**Tb927.10.2110 (elongation factor 1-alpha), Trypanosoma brucei**

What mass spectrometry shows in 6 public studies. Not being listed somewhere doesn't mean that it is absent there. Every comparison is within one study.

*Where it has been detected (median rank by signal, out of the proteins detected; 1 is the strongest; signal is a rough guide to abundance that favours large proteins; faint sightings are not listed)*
* bloodstream form; no. 4 of 3900 (1 study)
* cultured cells; no. 5 of 3600 (3 studies, 3 to 7)

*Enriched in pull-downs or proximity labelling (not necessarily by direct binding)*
* streptavidin pull-downs of biotinylated proteins from Trypanosoma brucei bloodstream-form cells | PABP1-TurboID pull-down vs untagged wild-type control | 17× (n=3)
* anti-GFP pull-downs from cryomilled Trypanosoma brucei cells | TbVPS23 pull-down vs untagged control pull-down | 2.6× (n=2)